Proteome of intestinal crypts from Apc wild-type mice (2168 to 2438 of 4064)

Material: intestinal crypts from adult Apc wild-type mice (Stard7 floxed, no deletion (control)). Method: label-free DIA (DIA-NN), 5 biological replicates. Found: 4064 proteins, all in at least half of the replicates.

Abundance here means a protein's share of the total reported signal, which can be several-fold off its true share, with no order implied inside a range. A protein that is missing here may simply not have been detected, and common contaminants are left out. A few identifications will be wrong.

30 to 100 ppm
1110059G10Rik [D3YWR8]
Acbd3 [Q8BMP6]
Aip [O08915]
Ambp [Q07456]
Arfip1 [G5E8V9]
Bsdc1 [Q80Y55]
Camk2d [Q6PHZ2]
Ccdc88c [Q6VGS5]
Cnbp [P53996]
Dcxr [Q91X52]
Eif3g [Q9Z1D1]
Galnt7 [Q80VA0]
H2-T23 [P06339]
Hspa1l [P16627]
Kank1 [E9Q238]
Klc1 [O88447]
Kpna1 [Q60960]
Lamb1 [P02469]
Msra [Q9D6Y7]
Naxd [Q9CZ42]
Ociad1 [Q9CRD0]
Pfkp [Q9WUA3]
Pfn2 [Q9JJV2]
Prodh [Q9WU79]
Reep6 [Q9JM62]
Saysd1 [Q8K190]
Stap2 [Q8R0L1]
Wbp11 [Q923D5]
Wipf2 [Q6PEV3]

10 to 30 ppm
Aars1 [Q8BGQ7]
Aatf [Q9JKX4]
Abcb10 [Q9JI39]
Abhd14b [Q8VCR7]
Acsl5 [Q8JZR0]
Adsl [P54822]
Akap13 [E9Q394]
Aldh3b2 [E9Q3E1]
Alkbh3 [Q8K1E6]
Amfr [Q9R049]
Ankhd1 [E9PUR0]
Anxa13 [Q99JG3]
Ap1g2 [O88512]
Ap2m1 [P84091]
Arid1a [A2BH40]
Aspn [Q99MQ4]
Atp6v1d [P57746]
Bag2 [Q91YN9]
Baiap2l2 [Q80Y61]
Bcl10 [Q9Z0H7]
Bcl7c [O08664]
Bod1l [E9Q6J5]
Brd1 [G5E8P1]
C3 [P01027]
Casp7 [P97864]
Casp8 [O89110]
Ccdc43 [Q9CR29]
Cdhr2 [E9Q7P9]
Cfdp1 [O88271]
Champ1 [Q8K327]
Chchd5 [Q9CQP3]
Clcn2 [Q9R0A1]
Clns1a [Q61189]
Cma2 [Q91VB1]
Cntrl [A2AL36]
Copz1 [P61924]
Cox7c [P17665]
Cpox [P36552]
Cracr2a [Q3UP38]
Creb1 [Q01147]
Ctbp1 [O88712]
Cth [Q8VCN5]
Ctss [O70370]
Cul4b [A2A432]
Cwh43 [Q91YL7]
Dap3 [Q9ER88]
Dars1 [Q922B2]
Dcn [P28654]
Ddias [Q6NZG4]
Ddx27 [Q921N6]
Ddx28 [Q9CWT6]
Ddx56 [Q9D0R4]
Decr2 [Q9WV68]
Dhx29 [Q6PGC1]
Dio1 [Q61153]
Dnajc10 [Q9DC23]
Dnajc13 [D4AFX7]
Dock10 [Q8BZN6]
Drg1 [P32233]
Dtymk [P97930]
Duox2 [A0A494BAW1]
Eci2 [Q9WUR2]
Ehbp1l1 [Q99MS7]
Eif3j1 [Q3UGC7]
Elmo1 [Q8BPU7]
Eloa [Q8CB77]
Elob [P62869]
Ephx1 [Q9D379]
Ephx2 [P34914]
Exoc6b [A6H5Z3]
Exosc10 [P56960]
Exosc6 [Q8BTW3]
Fabp5 [Q05816]
Fahd1 [Q8R0F8]
Fam110a [Q8R184]
Fam177a1 [Q8BR63]
Fbxo6 [Q9QZN4]
Fiz1 [Q9WTJ4]
Fmr1 [P35922]
Ftsj3 [Q9DBE9]
Fuom [Q8R2K1]
Fut2 [Q9JL27]
Fxr1 [Q61584]
Gaa [P70699]
Gal3st2 [Q6XQH0]
Gipc1 [Q9Z0G0]
Gmps [Q3THK7]
Golim4 [Q8BXA1]
Gosr1 [O88630]
Gphn [Q8BUV3]
Gpkow [Q56A08]
Gripap1 [Q8VD04]
Gtf2b [P62915]
Gtpbp4 [Q99ME9]
Hagh [Q99KB8]
Hax1 [O35387]
Hbs1l [Q69ZS7]
Hdac4 [Q6NZM9]
Hpgd [Q8VCC1]
Hsd11b2 [P51661]
Hsd17b2 [P51658]
Igkv6-15 [A0A140T8M5]
Igtp [Q9DCE9]
Ilk [O55222]
Ilvbl [Q8BU33]
Ino80 [Q6ZPV2]
Irak4 [Q8R4K2]
Irf2bp1 [Q8R3Y8]
Isoc2a [P85094]
Iws1 [Q8C1D8]
Kank2 [Q8BX02]
Kcmf1 [Q80UY2]
Kif21a [Q9QXL2]
Klf4 [Q60793]
Kmt2a [P55200]
Kmt5c [Q6Q783]
Kpna2 [P52293]
Lama3 [Q61789]
Lars2 [Q8VDC0]
Lias [Q99M04]
Lrch4 [Q921G6]
Lrp1 [Q91ZX7]
Maob [Q8BW75]
Mark2 [Q05512]
Mat2a [Q3THS6]
Mcat [Q8R3F5]
Mcm5 [P49718]
Mep1a [P28825]
Mep1b [Q61847]
Mlkl [Q9D2Y4]
Mrpl16 [Q99N93]
Mrpl39 [Q9JKF7]
Mrps11 [Q9DCA2]
Mrps35 [Q8BJZ4]
Mrps9 [Q9D7N3]
Mrtfb [P59759]
Mtap [Q9CQ65]
Mthfsl [L7N466]
Mtif2 [Q91YJ5]
Mtmr12 [Q80TA6]
Myl1 [P05977]
Myo1f [Q8CG29]
Myo5c [E9Q1F5]
Naip6 [Q9JIB6]
Nars1 [Q8BP47]
Ndel1 [Q9ERR1]
Ndufaf7 [Q9CWG8]
Ndufs2 [Q91WD5]
Ndufs3 [Q9DCT2]
Ndufv3 [Q3U422]
Nedd8 [P29595]
Nelfa [Q8BG30]
Net1 [Q9Z206]
Nfu1 [Q9QZ23]
Nop9 [Q8BMC4]
Nudc [O35685]
Nufip2 [Q5F2E7]
Otub1 [Q7TQI3]
Otud4 [B2RRE7]
Paf1 [Q8K2T8]
Pakap [O54931]
Pals2 [Q9JLB0]
Parva [Q9EPC1]
Pcbp2 [Q61990]
Pck1 [Q9Z2V4]
Pcnt [P48725]
Pgam5 [Q8BX10]
Pkp4 [Q68FH0]
Plaat3 [Q8R3U1]
Plcd1 [Q8R3B1]
Plekhg6 [Q8R0J1]
Plin4 [O88492]
Polr2d [Q9D7M8]
Ppp2r5d [Q7TNL5]
Psma7 [Q9Z2U0]
Ptpa [P58389]
Ptrh1 [Q8BW00]
Rab18 [P35293]
Rabep2 [Q91WG2]
Ralgapa1 [Q6GYP7]
Rbbp9 [O88851]
Rbm6 [S4R1W5]
Rcor1 [Q8CFE3]
Relch [Q148V7]
Rexo4 [Q6PAQ4]
Rhpn2 [Q8BWR8]
Rmdn3 [Q3UJU9]
Rnf20 [Q5DTM8]
Rnf31 [Q924T7]
S100a10 [P08207]
S100a16 [Q9D708]
Sart3 [Q9JLI8]
Scamp3 [O35609]
Scyl3 [Q9DBQ7]
Sdf2 [Q9DCT5]
Serhl [Q9EPB5]
Sf3a3 [Q9D554]
Sft2d3 [Q9CSV6]
Sh2b1 [Q91ZM2]
Slc25a10 [Q9QZD8]
Slc35a4 [A0A087WQH8]
Slc4a1ap [E9PX68]
Slx9 [P58468]
Smarcd2 [Q99JR8]
Snapin [Q9Z266]
Snrnp200 [Q6P4T2]
Snrnp40 [Q6PE01]
Srpra [Q9DBG7]
Ssh3 [Q8K330]
Stard4 [Q99JV5]
Steep1 [Q8VDP2]
Stk26/Stk24 [Q99JT2]
Stoml2 [Q99JB2]
Stx4 [P70452]
Supt6h [Q62383]
Tarbp1 [E9Q368]
Tbc1d1 [Q60949]
Tbc1d20 [Q9D9I4]
Tbrg4 [Q91YM4]
Tep1 [P97499]
Tiprl [Q8BH58]
Tmem120a [Q8C1E7]
Tns4 [Q8BZ33]
Tomm34 [Q9CYG7]
Triobp [Q99KW3]
Tsfm [Q9CZR8]
Ttc38 [A3KMP2]
Ttc4 [Q8R3H9]
Tut1 [Q8R3F9]
Txnrd1 [Q9JMH6]
Txnrd2 [Q9JLT4]
Uap1 [Q91YN5]
Ubap2l [Q80X50]
Ube2d3 [P61079]
Ugt2b34 [Q8K154]
Usp19 [Q3UJD6]
Usp5 [P56399]
Vps11 [Q91W86]
Wapl [Q65Z40]
Wnk1 [P83741]
Xrcc1 [Q60596]
Ythdc1 [E9Q5K9]